# BID (BH3-interacting domain death agonist), Homo sapiens [P55957] (entries 1 to 233 of 700)

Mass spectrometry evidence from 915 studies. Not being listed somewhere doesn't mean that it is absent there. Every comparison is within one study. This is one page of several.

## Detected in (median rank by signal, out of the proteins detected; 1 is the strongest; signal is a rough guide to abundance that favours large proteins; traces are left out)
jejunal enteroids  no. 140 of 6700 (1 study)
HMy2.C1R cells  no. 410 of 7700 (1 study)
jejunal mucosa  no. 440 of 6400 (1 study)
endothelial colony forming cells  no. 570 of 8300 (1 study)
MDA-MB-415 cells  no. 430 of 4000 (1 study)
HCC1937 cells  no. 440 of 4100 (1 study)
mature monocyte-derived dendritic cells (Homo sapiens with human herpesvirus 1)  no. 440 of 3800 (1 study)
monocyte-derived mature dendritic cells  no. 450 of 3900 (1 study)
monocyte-derived mature dendritic cells (Homo sapiens with Human alphaherpesvirus 1)  no. 450 of 3900 (1 study)
monocyte-derived mature dendritic cells (Homo sapiens with Human alphaherpesvirus 2)  no. 460 of 3900 (1 study)
mature monocyte-derived dendritic cells  no. 460 of 3800 (1 study)
pancreatic cancer cell lines  no. 480 of 3500 (1 study)
neutrophils  no. 450 of 3100 (4 studies, 350 to 1800)
mature monocyte-derived dendritic cells (Homo sapiens with human herpesvirus 2)  no. 520 of 3800 (1 study)
LP-1 cells  no. 760 of 8100 (1 study)
intestinal epithelial cell monolayers  no. 640 of 5500 (1 study)
SKM-1 cells  no. 680 of 6000 (1 study)
OV81.2 cells  no. 750 of 7200 (1 study)
VL-17A cells  no. 720 of 6100 (1 study)
leukemic stem/progenitor cells  no. 820 of 7800 (1 study)
ML-2 cells  no. 710 of 5800 (1 study)
skin organoid epidermis  no. 800 of 7100 (1 study)
QBI-293 cells  no. 790 of 7000 (1 study)
OCI-AML5 cells  no. 730 of 5900 (1 study)
SD-1 cells  no. 740 of 5700 (1 study)
pancreatic cancer cells  no. 830 of 7000 (2 studies, 300 to 1300)
blood neutrophils  no. 640 of 4000 (7 studies, 230 to 760)
MV4-11 cells  no. 800 of 6300 (6 studies, 430 to 1600)
NLF cells  no. 620 of 3600 (1 study)
OCI-AML3 cells  no. 710 of 4300 (3 studies, 540 to 850)
HEL92.1.7 cells  no. 820 of 5800 (1 study)
Jurkat cells  no. 860 of 6300 (16 studies, middle half 610 to 1300)
circulating osteoprogenitor cells  no. 580 of 2900 (1 study)
platelets  no. 610 of 3100 (7 studies, 470 to 1300)
EGI-1 cells  no. 840 of 5800 (1 study)
SET-2 cells  no. 860 of 5900 (1 study)
PL-21 cells  no. 860 of 5700 (1 study)
monocytes  no. 610 of 2900 (4 studies, 350 to 1400)
GAMG cells  no. 920 of 6600 (1 study)
LPS141 cells  no. 930 of 6600 (1 study)
Huh-7 Lunet cells  no. 600 of 2700 (1 study)
microglia  no. 980 of 7200 (1 study)
pelvis bone marrow  no. 860 of 5500 (1 study)
HMEC-1 cells  no. 680 of 3300 (1 study)
EOL-1 cells  no. 920 of 5900 (1 study)
OPM-2 cells  no. 1100 of 8100 (1 study)
peripheral blood leukemia cells  no. 930 of 5600 (3 studies, 930 to 1500)
NB4 cells  no. 880 of 4900 (2 studies, 850 to 920)
OE33 cells  no. 850 of 4600 (2 studies, 740 to 970)
OCI-AML2 cells  no. 940 of 5200 (2 studies, 860 to 1000)
PLB-985 cells  no. 1000 of 5900 (1 study)
UT-7 cells  no. 1000 of 5900 (1 study)
intestinal organoid monolayers (Homo sapiens with microbial community)  no. 1100 of 6300 (1 study)
enteroids  no. 1100 of 6300 (1 study)
mobilized peripheral blood CD34+ cells  no. 1200 of 8300 (1 study)
colon cancer cells  no. 1100 of 6100 (1 study)
BJ fibroblasts  no. 680 of 2500 (1 study)
urinary bladder  no. 930 of 4600 (1 study)
MOLM-13 cells  no. 960 of 4800 (4 studies, 200 to 1800)
A431 cells  no. 1100 of 6200 (4 studies, 810 to 2900)
SK-N-BE(2)-C cells  no. 960 of 4700 (1 study)
RS4;11 cells  no. 1100 of 5800 (1 study)
HCT-15 cells  no. 1100 of 5900 (2 studies, 660 to 1500)
THP-1 macrophages  no. 990 of 4800 (9 studies, middle half 770 to 1600)
head and neck squamous cell carcinoma tumor  no. 1400 of 9200 (1 study)
HL-60 cells  no. 1100 of 5400 (5 studies, 700 to 2200)
monocyte-derived macrophages  no. 960 of 4300 (9 studies, middle half 840 to 1300)
SK-MEL-2 cells  no. 1200 of 6600 (1 study)
bone marrow  no. 930 of 3800 (2 studies, 560 to 1300)
ME-1 cells  no. 1100 of 5800 (1 study)
A549-ACE2 cells (Homo sapiens with Severe acute respiratory syndrome-related coronavirus)  no. 1100 of 5700 (1 study)
bronchial epithelial cells (Homo sapiens with Severe acute respiratory syndrome coronavirus 2)  no. 1100 of 5400 (1 study)
C1R cells  no. 720 of 2200 (1 study)
pelvis  no. 1100 of 5400 (1 study)
cultured cancer cells  no. 1400 of 8300 (1 study)
SIG-M5 cells  no. 1200 of 5800 (1 study)
blood platelets  no. 690 of 1900 (3 studies, 600 to 690)
BE(2)-C cells  no. 1200 of 5400 (2 studies, 990 to 1300)
CaOV3 cells  no. 1100 of 5000 (1 study)
vertebra  no. 1200 of 5700 (1 study)
NBL-S cells  no. 1000 of 3900 (1 study)
colorectal cancer organoids  no. 1300 of 6200 (3 studies, 1200 to 1600)
THP-1 cells (Homo sapiens with Mycobacterium marinum)  no. 890 of 3100 (1 study)
bronchial epithelial cells (Homo sapiens with Severe acute respiratory syndrome-related coronavirus)  no. 1200 of 5400 (1 study)
Caki-1 cells  no. 760 of 2200 (3 studies, 730 to 1600)
low-density neutrophils  no. 930 of 3200 (1 study)
THP-1 cells (Homo sapiens with Semliki Forest virus)  no. 1100 of 4900 (1 study)
jejunal enterocytes  no. 1300 of 6200 (1 study)
RT-112 cells  no. 830 of 2600 (2 studies, 260 to 1400)
OE19 cells  no. 940 of 3200 (1 study)
MelJuSo cells  no. 1400 of 6700 (1 study)
CFPAC-1 cells  no. 780 of 2200 (2 studies, 700 to 860)
H4 cells  no. 1200 of 5100 (1 study)
organotypic epidermis  no. 1400 of 6700 (1 study)
hepatocytes  no. 1000 of 3800 (6 studies, 810 to 1700)
red blood cells  no. 480 of 800 (4 studies, 110 to 560)
white blood cells  no. 780 of 2100 (2 studies, 330 to 1200)
MDA-MB-468 cells  no. 1200 of 4800 (4 studies, 1000 to 1600)
HPAC cells  no. 850 of 2400 (3 studies, 760 to 3000)
LOUCY cells  no. 1100 of 3600 (1 study)
KG-1 cells  no. 1400 of 6000 (1 study)
MM6 cells  no. 1400 of 5900 (1 study)
A549-ACE2 cells (Homo sapiens with Severe acute respiratory syndrome coronavirus 2)  no. 1300 of 5400 (2 studies, 1100 to 1500)
EBC-1 cells  no. 1300 of 5000 (2 studies, 1200 to 1300)
monocyte-derived dendritic cells  no. 830 of 2100 (1 study)
SUM159PT cells  no. 1400 of 5600 (5 studies, 1000 to 3100)
SK-N-BE(2) cells  no. 1500 of 6600 (2 studies, 620 to 2300)
macrophages  no. 1100 of 3600 (2 studies, 650 to 1500)
podocytes  no. 890 of 2400 (1 study)
lymphoblastoid cells  no. 1100 of 3600 (2 studies, 810 to 1400)
hepatocyte spheroids  no. 1000 of 3200 (3 studies, 700 to 1200)
intermediate monocytes  no. 1200 of 4100 (1 study)
MEG-01 cells  no. 1600 of 7300 (2 studies, 520 to 2600)
Mono-Mac-6 cells  no. 1400 of 6000 (1 study)
Huh7 xenograft tumor (Homo sapiens with Mus musculus)  no. 1200 of 4400 (1 study)
THP-1 cells  no. 1200 of 4400 (15 studies, middle half 960 to 1700)
786-O cells  no. 740 of 1600 (1 study)
DKFZ-BT66 cells  no. 1400 of 5700 (1 study)
stem cell-derived islets  no. 1300 of 4700 (1 study)
A549 cells (Homo sapiens with Influenza B virus)  no. 1400 of 5300 (1 study)
A549-ACE2 cells  no. 1400 of 5400 (2 studies, 1300 to 1500)
HPB-ALL cells  no. 1100 of 3200 (1 study)
HMC3 cells  no. 1700 of 8100 (2 studies, 1500 to 1900)
hTERT RPE-1 cells  no. 1700 of 7800 (2 studies, 1600 to 1800)
MRC-5 cells  no. 680 of 1300 (1 study)
MOLT-4 cells  no. 1400 of 5600 (2 studies, 1400 to 1500)
MM.1S cells  no. 1400 of 5600 (8 studies, middle half 1000 to 2000)
HEK293T cells (Homo sapiens with Severe acute respiratory syndrome coronavirus 2)  no. 1400 of 5200 (1 study)
CD34+ bone marrow cells  no. 1200 of 4100 (1 study)
spleen  no. 1100 of 3200 (1 study)
KG-1a cells  no. 1500 of 6000 (1 study)
lung microvascular endothelial cells  no. 1300 of 4600 (1 study)
A431/CCKBR cells  no. 1200 of 3500 (1 study)
ALL-SIL cells  no. 1100 of 3300 (1 study)
AMO-1 cells  no. 1200 of 3900 (2 studies, 810 to 1600)
RCC4 cells  no. 1600 of 6300 (1 study)
WPMY-1 cells  no. 1100 of 3100 (1 study)
BEAS-2B cells  no. 1400 of 5100 (2 studies, 1200 to 1700)
SK-MEL-147 cells  no. 1800 of 8000 (1 study)
urine  no. 830 of 1700 (6 studies, 480 to 1300)
CCRF-CEM cells  no. 1200 of 3600 (1 study)
hepatocyte-like cells  no. 1100 of 3300 (1 study)
intrahepatic cholangiocarcinoma cell lines  no. 1000 of 2700 (1 study)
tumor-associated macrophages  no. 1400 of 4700 (2 studies, 1000 to 1700)
JeKo-1 cells  no. 1500 of 5500 (1 study)
bronchoalveolar lavage fluid  no. 1200 of 3300 (2 studies, 980 to 1300)
MFM223 and MDA-MB-231 cells  no. 1700 of 6900 (1 study)
SUIT-2 cells  no. 970 of 2300 (2 studies, 820 to 1100)
coronary artery endothelial cells  no. 1400 of 4700 (3 studies, 990 to 2500)
HUVEC-CS cells  no. 1600 of 5900 (1 study)
iPSC-derived macrophages  no. 1400 of 4500 (4 studies, 810 to 3800)
HGEK-16 gingival keratinocytes (Homo sapiens with Aggregatibacter aphrophilus)  no. 1200 of 3300 (1 study)
MDA-MB-231-LM2 cells  no. 1500 of 5600 (1 study)
SH-SY5Y cells  no. 1800 of 7300 (14 studies, middle half 1600 to 3300)
SaOS-2 cells  no. 1500 of 5400 (2 studies, 1100 to 2000)
AML cells  no. 1600 of 5800 (4 studies, 680 to 2600)
451Lu cells  no. 1300 of 4000 (1 study)
MOLT-16 cells  no. 1200 of 3400 (1 study)
JSQ-3 cells  no. 1200 of 3300 (1 study)
OVCAR-3 cells  no. 1800 of 7300 (3 studies, 680 to 2000)
tumor pericytes  no. 1600 of 5600 (1 study)
NIH:OVCAR-3 cells  no. 1500 of 4900 (1 study)
MCF-7 cells  no. 1400 of 4600 (27 studies, middle half 1100 to 2400)
PNT1A cells  no. 1500 of 5300 (1 study)
liver sinusoidal endothelial cells  no. 1700 of 6800 (1 study)
prostate tumor orthograft (Homo sapiens with Mus musculus)  no. 1100 of 2700 (1 study)
Merkel cell carcinoma xenograft tumor (Homo sapiens with Mus musculus)  no. 2200 of 11000 (1 study)
memory T cells  no. 1600 of 5500 (1 study)
HSB-2 cells  no. 1200 of 3300 (1 study)
HPAF-II cells  no. 1100 of 2700 (3 studies, 720 to 2200)
hepatic progenitor cells  no. 1200 of 3400 (1 study)
AGS cells  no. 1600 of 5300 (3 studies, 1500 to 2200)
Flp-In 293 cells  no. 1900 of 7700 (1 study)
HT-29 cells  no. 1900 of 7500 (5 studies, 1600 to 4000)
peripheral blood AML blasts  no. 1600 of 5500 (1 study)
patient-derived tumoroids  no. 1800 of 6600 (1 study)
T cells  no. 1200 of 3000 (3 studies, 660 to 3400)
PANC-1 and stellate cell co-culture  no. 1000 of 2200 (1 study)
BLM cells  no. 1900 of 7700 (1 study)
ocular surface  no. 870 of 1600 (1 study)
SQ20B cells  no. 1200 of 3200 (1 study)
iPSC-derived myoblasts  no. 1700 of 5700 (1 study)
internal thoracic artery endothelial cells  no. 1200 of 3000 (1 study)
HEL cells  no. 1600 of 5500 (1 study)
KARPAS-45 cells  no. 1300 of 3400 (1 study)
dermal lymphatic endothelial cells  no. 1500 of 4600 (1 study)
triple-negative breast cancer cells  no. 1100 of 2300 (1 study)
ABC-1 cells  no. 1300 of 3300 (1 study)
RERF-LC-KJ cells  no. 1300 of 3300 (1 study)
CD34+ hematopoietic stem/progenitor cells  no. 1900 of 7000 (1 study)
K562 cells  no. 1700 of 5700 (20 studies, middle half 1000 to 2300)
HSC-6 cells  no. 1300 of 3200 (1 study)
keratinocytes  no. 1400 of 4100 (4 studies, 970 to 1800)
Kasumi-1 cells  no. 1500 of 4500 (3 studies, 1300 to 2200)
HGEK-16 gingival keratinocytes (Homo sapiens with Aggregatibacter actinomycetemcomitans)  no. 1300 of 3300 (1 study)
reticulocytes  no. 780 of 1200 (1 study)
peripheral blood leukocytes  no. 1500 of 4100 (1 study)
OV231 cells  no. 1900 of 7200 (1 study)
tear fluid  no. 1300 of 3000 (3 studies, 1100 to 2300)
HEK293 Flp-In cells  no. 2100 of 8400 (1 study)
SK-BR-3 cells  no. 1700 of 5600 (3 studies, 1400 to 2200)
activated CD4+ T cells  no. 1300 of 3400 (1 study)
Ewing sarcoma xenograft tumors (Homo sapiens with Mus musculus)  no. 1700 of 5600 (1 study)
Expi293F cells  no. 1300 of 3400 (1 study)
umbilical vein endothelial cells  no. 1700 of 5400 (5 studies, 1100 to 4000)
tonsil  no. 1600 of 5000 (1 study)
ChiPS4 cells  no. 1400 of 3900 (1 study)
P12-ICHIKAWA cells  no. 1300 of 3300 (1 study)
pancreatic ductal adenocarcinoma xenograft (Homo sapiens with Mus musculus)  no. 1200 of 2800 (1 study)
SU.86.86 cells  no. 2100 of 7900 (1 study)
Caki-2 cells  no. 1300 of 3300 (1 study)
skull bone marrow  no. 1500 of 4300 (1 study)
MCF10A cells  no. 1600 of 4500 (8 studies, middle half 1300 to 2000)
PEER cells  no. 1400 of 3400 (1 study)
U937 cells  no. 1700 of 5400 (6 studies, 1300 to 3100)
bronchial epithelial cells  no. 1600 of 4600 (2 studies, 1400 to 1900)
liver endothelial cells  no. 2200 of 8400 (1 study)
OVCAR-8 cells  no. 1900 of 6000 (3 studies, 1500 to 4400)
MIA PaCa-2 cells  no. 1700 of 5100 (13 studies, middle half 1100 to 2800)
pancreatic stellate cells  no. 1600 of 4200 (1 study)
PEO1 cells  no. 1900 of 6300 (1 study)
vertebra bone marrow  no. 1800 of 5400 (1 study)
MDA-MB-436 cells  no. 980 of 1600 (1 study)
dental pulp stem cells  no. 1600 of 4400 (1 study)
bone marrow leukemic blasts  no. 1100 of 2200 (1 study)
SCC61 cells  no. 1400 of 3300 (1 study)
lung endothelial cells  no. 2300 of 8500 (1 study)
Panc-1 cells  no. 1800 of 5300 (7 studies, 990 to 2700)
PSN1 cells  no. 2300 of 8900 (1 study)
RPE1 cells  no. 1500 of 3800 (4 studies, 1000 to 3400)
infected red blood cells (Plasmodium falciparum with Homo sapiens)  no. 1100 of 1900 (1 study)
HCT116 cells  no. 1800 of 5100 (28 studies, middle half 1600 to 2200)
blood outgrowth endothelial cells  no. 2300 of 8300 (1 study)